Proteome of mock-transfected mouse embryonic fibroblasts in standard medium (1 to 204 of 5118)

Mouse embryonic fibroblasts were grown in RPMI-1640 with fetal bovine serum, transfected with a non-targeting (mock) siRNA and kept in control medium of normal osmolality (about 280 mosm/L) for 24 h before whole-cell lysis. They served as the baseline in a study of 2,3-bisphosphoglycerate mutase (BPGM), the enzyme that makes 2,3-bisphosphoglycerate. This enzyme is best known from red cells, and these fibroblasts also express it.

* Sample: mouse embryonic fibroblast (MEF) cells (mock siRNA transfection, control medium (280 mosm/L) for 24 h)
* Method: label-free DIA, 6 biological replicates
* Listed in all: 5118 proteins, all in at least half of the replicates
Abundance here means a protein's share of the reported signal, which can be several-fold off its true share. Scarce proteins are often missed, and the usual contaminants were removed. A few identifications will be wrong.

| Rank | Symbol | Name | Amount (%) |
| --- | --- | --- | --- |
| 1 | H4c1 | Histone H4 | 5.7 |
| 2 | H3c1/H3c2 | Histone H3.1 | 5.2 |
| 3 | H2bc14/H2bc3/H2bc18/… | Histone H2B type 1-M | 2.1 |
| 4 | Actg1 | Actin, cytoplasmic 2 | 1.4 |
| 5 | Vim | Vimentin | 1.3 |
| 6 | Hsp90ab1 | Heat shock protein HSP 90-beta | 0.87 |
| 7 | Gapdh | Glyceraldehyde-3-phosphate dehydrogenase | 0.84 |
| 8 | Slc25a4/Slc25a5 | ADP/ATP translocase 1 | 0.74 |
| 9 | H1-5 | Histone H1.5 | 0.69 |
| 10 | Pkm | Pyruvate kinase PKM | 0.68 |
| 11 | Hnrnpa2b1 | Heterogeneous nuclear ribonucleoproteins A2/B1 | 0.67 |
| 12 | Eef1a1 | Elongation factor 1-alpha 1 | 0.61 |
| 13 | Hspa8 | Heat shock cognate 71 kDa protein | 0.6 |
| 14 | Npm1 | Nucleophosmin | 0.57 |
| 15 | Hspa5 | Endoplasmic reticulum chaperone BiP | 0.56 |
| 16 | Calr | Calreticulin | 0.51 |
| 17 | Tuba4a | Tubulin alpha-4A chain | 0.5 |
| 18 | S100a6 | Protein S100-A6 | 0.47 |
| 19 | Pdia3 | Protein disulfide-isomerase A3 | 0.47 |
| 20 | Ldha | L-lactate dehydrogenase A chain | 0.46 |
| 21 | Rps8 | Small ribosomal subunit protein eS8 | 0.43 |
| 22 | Rpl11 | Large ribosomal subunit protein uL5 | 0.42 |
| 23 | Rps25 | Small ribosomal subunit protein eS25 | 0.41 |
| 24 | Rpl8 | Large ribosomal subunit protein uL2 | 0.4 |
| 25 | Eef2 | Elongation factor 2 | 0.4 |
| 26 | Ncl | Nucleolin | 0.37 |
| 27 | Ywhaz | 14-3-3 protein zeta/delta | 0.37 |
| 28 | Rps18 | Small ribosomal subunit protein uS13 | 0.37 |
| 29 | Eno1 | Alpha-enolase | 0.36 |
| 30 | Rps27a/Uba52 | Ubiquitin-ribosomal protein eS31 fusion protein | 0.36 |
| 31 | Hsp90b1 | Endoplasmin | 0.34 |
| 32 | Hspd1 | 60 kDa heat shock protein, mitochondrial | 0.34 |
| 33 | Tuba1a | Tubulin alpha-1A chain | 0.33 |
| 34 | Fn1 | Fibronectin | 0.33 |
| 35 | Rps14 | Small ribosomal subunit protein uS11 | 0.32 |
| 36 | H1-4 | Histone H1.4 | 0.32 |
| 37 | Rpl31 | Large ribosomal subunit protein eL31 | 0.32 |
| 38 | Rps26 | Small ribosomal subunit protein eS26 | 0.31 |
| 39 | Atp5f1a | ATP synthase F(1) complex subunit alpha, mitochondrial | 0.31 |
| 40 | Rpl27a | Large ribosomal subunit protein uL15 | 0.3 |
| 41 | Rps9 | Small ribosomal subunit protein uS4 | 0.3 |
| 42 | Rps3a | Small ribosomal subunit protein eS1 | 0.3 |
| 43 | Rpl14 | Large ribosomal subunit protein eL14 | 0.3 |
| 44 | Hnrnpu | Heterogeneous nuclear ribonucleoprotein U | 0.3 |
| 45 | Prdx1 | Peroxiredoxin-1 | 0.29 |
| 46 | Rps3 | Small ribosomal subunit protein uS3 | 0.29 |
| 47 | Hnrnpa1 | Heterogeneous nuclear ribonucleoprotein A1 | 0.28 |
| 48 | Hnrnpk | Heterogeneous nuclear ribonucleoprotein K | 0.28 |
| 49 | Rps13 | Small ribosomal subunit protein uS15 | 0.28 |
| 50 | Ran | GTP-binding nuclear protein Ran | 0.28 |
| 51 | Rps4x | Small ribosomal subunit protein eS4 | 0.28 |
| 52 | Slc25a3 | Solute carrier family 25 member 3 | 0.28 |
| 53 | Rpl12 | Large ribosomal subunit protein uL11 | 0.28 |
| 54 | Hnrnpc | Heterogeneous nuclear ribonucleoproteins C1/C2 | 0.28 |
| 55 | Rpl7a | Large ribosomal subunit protein eL8 | 0.28 |
| 56 | Eef1d | Elongation factor 1-delta | 0.28 |
| 57 | Mdh2 | Malate dehydrogenase, mitochondrial | 0.27 |
| 58 | Rpl18 | Large ribosomal subunit protein eL18 | 0.27 |
| 59 | P4hb | Protein disulfide-isomerase | 0.25 |
| 60 | Rpl6 | Large ribosomal subunit protein eL6 | 0.25 |
| 61 | Rpl4 | Large ribosomal subunit protein uL4 | 0.24 |
| 62 | Rpl19 | Large ribosomal subunit protein eL19 | 0.24 |
| 63 | Rps7 | Small ribosomal subunit protein eS7 | 0.23 |
| 64 | Rps23 | Small ribosomal subunit protein uS12 | 0.23 |
| 65 | Rps11 | Small ribosomal subunit protein uS17 | 0.23 |
| 66 | Rpl13a | Large ribosomal subunit protein uL13 | 0.22 |
| 67 | Rps5 | Small ribosomal subunit protein uS7 | 0.22 |
| 68 | Ppia | Peptidyl-prolyl cis-trans isomerase A | 0.21 |
| 69 | Rpl23a | Large ribosomal subunit protein uL23 | 0.21 |
| 70 | Anxa2 | Annexin A2 | 0.21 |
| 71 | Lrrc59 | Leucine-rich repeat-containing protein 59 | 0.21 |
| 72 | Rpl13 | Large ribosomal subunit protein eL13 | 0.21 |
| 73 | Tubb5 | Tubulin beta-5 chain | 0.21 |
| 74 | Atp5f1b | ATP synthase F(1) complex catalytic subunit beta, mitochondrial | 0.21 |
| 75 | Serpinh1 | Serpin H1 | 0.2 |
| 76 | Pcna | Proliferating cell nuclear antigen | 0.2 |
| 77 | Hnrnpab | Heterogeneous nuclear ribonucleoprotein A/B | 0.2 |
| 78 | Rps15a | Small ribosomal subunit protein uS8 | 0.2 |
| 79 | Tubb1/Tubb4b/Tubb5/… | Tubulin beta-1 chain | 0.2 |
| 80 | Rpl34 | Large ribosomal subunit protein eL34 | 0.19 |
| 81 | Rpl22 | Large ribosomal subunit protein eL22 | 0.19 |
| 82 | Rack1 | Small ribosomal subunit protein RACK1 | 0.19 |
| 83 | Rps6 | Small ribosomal subunit protein eS6 | 0.19 |
| 84 | Ybx1 | Y-box-binding protein 1 | 0.19 |
| 85 | Rps2 | Small ribosomal subunit protein uS5 | 0.19 |
| 86 | Rpl5 | Large ribosomal subunit protein uL18 | 0.18 |
| 87 | Hsp90aa1 | Heat shock protein HSP 90-alpha | 0.18 |
| 88 | Lmna | Prelamin-A/C | 0.18 |
| 89 | Rpl10 | Large ribosomal subunit protein uL16 | 0.18 |
| 90 | Rps20 | Small ribosomal subunit protein uS10 | 0.18 |
| 91 | Rpl35a | Large ribosomal subunit protein eL33 | 0.18 |
| 92 | Rpl26 | Large ribosomal subunit protein uL24 | 0.18 |
| 93 | Vcp | Transitional endoplasmic reticulum ATPase | 0.18 |
| 94 | Rpl3 | Large ribosomal subunit protein uL3 | 0.17 |
| 95 | Rpl15 | Large ribosomal subunit protein eL15 | 0.17 |
| 96 | Rpl17 | Large ribosomal subunit protein uL22 | 0.17 |
| 97 | Rps16 | Small ribosomal subunit protein uS9 | 0.17 |
| 98 | Srsf2 | Serine/arginine-rich splicing factor 2 | 0.17 |
| 99 | Rpsa | Small ribosomal subunit protein uS2 | 0.17 |
| 100 | Rps15 | Small ribosomal subunit protein uS19 | 0.17 |
| 101 | Rpl10a | Large ribosomal subunit protein uL1 | 0.16 |
| 102 | Rpl23 | Large ribosomal subunit protein uL14 | 0.16 |
| 103 | Eef1g | Elongation factor 1-gamma | 0.16 |
| 104 | H2ax/H2ac15 | Histone H2AX | 0.16 |
| 105 | Srsf3 | Serine/arginine-rich splicing factor 3 | 0.16 |
| 106 | Hmgb1 | High mobility group protein B1 | 0.16 |
| 107 | Rpl28 | Large ribosomal subunit protein eL28 | 0.16 |
| 108 | Rpl7 | Large ribosomal subunit protein uL30 | 0.16 |
| 109 | Aldoa | Fructose-bisphosphate aldolase A | 0.16 |
| 110 | Eif5a | Eukaryotic translation initiation factor 5A-1 | 0.16 |
| 111 | Pabpc1 | Polyadenylate-binding protein 1 | 0.16 |
| 112 | Hnrnpa3 | Heterogeneous nuclear ribonucleoprotein A3 | 0.15 |
| 113 | H1-1 | Histone H1.1 | 0.15 |
| 114 | Pgk2/Pgk1 | Phosphoglycerate kinase 2 | 0.15 |
| 115 | Arhgdia | Rho GDP-dissociation inhibitor 1 | 0.15 |
| 116 | Shmt2 | Serine hydroxymethyltransferase, mitochondrial | 0.15 |
| 117 | Rtn4 | Reticulon-4 | 0.15 |
| 118 | Ywhae | 14-3-3 protein epsilon | 0.15 |
| 119 | Eif4a2/Eif4a1 | Eukaryotic initiation factor 4A-II | 0.14 |
| 120 | Hnrnpf | Heterogeneous nuclear ribonucleoprotein F | 0.14 |
| 121 | Tpi1 | Triosephosphate isomerase | 0.14 |
| 122 | Rpl35 | Large ribosomal subunit protein uL29 | 0.14 |
| 123 | Anxa1 | Annexin A1 | 0.14 |
| 124 | Hspa9 | Stress-70 protein, mitochondrial | 0.14 |
| 125 | Rpl27 | Large ribosomal subunit protein eL27 | 0.13 |
| 126 | Lgals1 | Galectin-1 | 0.13 |
| 127 | Tkt | Transketolase | 0.13 |
| 128 | Rps28 | Small ribosomal subunit protein eS28 | 0.13 |
| 129 | Rplp0 | Large ribosomal subunit protein uL10 | 0.13 |
| 130 | Eif4a1 | Eukaryotic initiation factor 4A-I | 0.13 |
| 131 | Fbl | rRNA 2'-O-methyltransferase fibrillarin | 0.13 |
| 132 | Eef1b | Elongation factor 1-beta | 0.13 |
| 133 | Prdx4 | Peroxiredoxin-4 | 0.12 |
| 134 | Ak2 | Adenylate kinase 2, mitochondrial | 0.12 |
| 135 | Cct7 | T-complex protein 1 subunit eta | 0.12 |
| 136 | Hnrnpl | Heterogeneous nuclear ribonucleoprotein L | 0.12 |
| 137 | Rpl30 | Large ribosomal subunit protein eL30 | 0.12 |
| 138 | Pfn1 | Profilin-1 | 0.12 |
| 139 | Rps12 | Small ribosomal subunit protein eS12 | 0.12 |
| 140 | Cct4 | T-complex protein 1 subunit delta | 0.12 |
| 141 | H2ac15 | Histone H2A type 1-K | 0.12 |
| 142 | Lmnb1 | Lamin-B1 | 0.12 |
| 143 | Col1a1 | Collagen alpha-1(I) chain | 0.12 |
| 144 | Cs | Citrate synthase, mitochondrial | 0.12 |
| 145 | Tubb4b/Tubb5/Tubb2a/… | Tubulin beta-4B chain | 0.12 |
| 146 | Srsf1 | Serine/arginine-rich splicing factor 1 | 0.12 |
| 147 | Ezr | Ezrin | 0.12 |
| 148 | Hnrnpd | Heterogeneous nuclear ribonucleoprotein D0 | 0.11 |
| 149 | Bsg | Basigin | 0.11 |
| 150 | Phgdh | D-3-phosphoglycerate dehydrogenase | 0.11 |
| 151 | Pa2g4 | Proliferation-associated protein 2G4 | 0.11 |
| 152 | Stip1 | Stress-induced-phosphoprotein 1 | 0.11 |
| 153 | Rpl36 | Large ribosomal subunit protein eL36 | 0.11 |
| 154 | Rac1 | Ras-related C3 botulinum toxin substrate 1 | 0.11 |
| 155 | Sfpq | Splicing factor, proline- and glutamine-rich | 0.11 |
| 156 | Pgk1 | Phosphoglycerate kinase 1 | 0.11 |
| 157 | Pcbp2 | Poly(rC)-binding protein 2 | 0.11 |
| 158 | Flna | Filamin-A | 0.11 |
| 159 | Hmgb2 | High mobility group protein B2 | 0.1 |
| 160 | Cct3 | T-complex protein 1 subunit gamma | 0.1 |
| 161 | Ddx5 | Probable ATP-dependent RNA helicase DDX5 | 0.1 |
| 162 | Got2 | Aspartate aminotransferase, mitochondrial | 0.1 |
| 163 | Nup85 | Nuclear pore complex protein Nup85 | 0.1 |
| 164 | Hnrnpm | Heterogeneous nuclear ribonucleoprotein M | 0.1 |
| 165 | Eif4b | Eukaryotic translation initiation factor 4B | 0.1 |
| 166 | Rhoc/Rhoa | Rho-related GTP-binding protein RhoC | 0.1 |
| 167 | Anxa5 | Annexin A5 | 0.1 |
| 168 | Eif4g1 | Eukaryotic translation initiation factor 4 gamma 1 | 0.1 |
| 169 | Rps19 | Small ribosomal subunit protein eS19 | 0.099 |
| 170 | Cct8 | T-complex protein 1 subunit theta | 0.099 |
| 171 | H2az1/H2az2 | Histone H2A.Z | 0.099 |
| 172 | Anxa3 | Annexin A3 | 0.098 |
| 173 | Nme2 | Nucleoside diphosphate kinase B | 0.097 |
| 174 | Mybbp1a | Myb-binding protein 1A | 0.097 |
| 175 | Rpn1 | Dolichyl-diphosphooligosaccharide--protein glycosyltransferase subunit 1 | 0.094 |
| 176 | H1-0 | Histone H1.0 | 0.094 |
| 177 | Rpl24 | Large ribosomal subunit protein eL24 | 0.093 |
| 178 | Hspe1 | 10 kDa heat shock protein, mitochondrial | 0.093 |
| 179 | Marcks | Myristoylated alanine-rich C-kinase substrate | 0.093 |
| 180 | G3bp1 | Ras GTPase-activating protein-binding protein 1 | 0.092 |
| 181 | Fscn1 | Fascin | 0.091 |
| 182 | Cct2 | T-complex protein 1 subunit beta | 0.09 |
| 183 | Psma1 | Proteasome subunit alpha type-1 | 0.089 |
| 184 | Snrpg | Small nuclear ribonucleoprotein G | 0.089 |
| 185 | Rpl38 | Large ribosomal subunit protein eL38 | 0.089 |
| 186 | Cct6a | T-complex protein 1 subunit zeta | 0.088 |
| 187 | Snrpb | Small nuclear ribonucleoprotein-associated protein B | 0.088 |
| 188 | Rpl21 | Large ribosomal subunit protein eL21 | 0.088 |
| 189 | Slc25a5 | ADP/ATP translocase 2 | 0.088 |
| 190 | Eif3g | Eukaryotic translation initiation factor 3 subunit G | 0.088 |
| 191 | Khdrbs1 | KH domain-containing, RNA-binding, signal transduction-associated protein 1 | 0.087 |
| 192 | Prdx6 | Peroxiredoxin-6 | 0.085 |
| 193 | Pgam1 | Phosphoglycerate mutase 1 | 0.084 |
| 194 | Ddx3x | ATP-dependent RNA helicase DDX3X | 0.083 |
| 195 | Tagln2 | Transgelin-2 | 0.083 |
| 196 | Ranbp1 | Ran-specific GTPase-activating protein | 0.082 |
| 197 | Rpl32 | Large ribosomal subunit protein eL32 | 0.082 |
| 198 | Snd1 | Staphylococcal nuclease domain-containing protein 1 | 0.082 |
| 199 | Wdr1 | WD repeat-containing protein 1 | 0.082 |
| 200 | Sarnp | SAP domain-containing ribonucleoprotein | 0.082 |
| 201 | Ewsr1 | RNA-binding protein EWS | 0.08 |
| 202 | Raly | RNA-binding protein Raly | 0.08 |
| 203 | Ddx21 | Nucleolar RNA helicase 2 | 0.079 |
| 204 | Msn | Moesin | 0.078 |

Histones, cytoplasmic actin, vimentin, glycolytic enzymes (GAPDH, pyruvate kinase, LDHA, enolase), chaperones and ribosomal proteins lead the list, as expected for a proliferating mesenchymal cell. Fibronectin ranks among the most abundant proteins, which fits the fibroblast origin.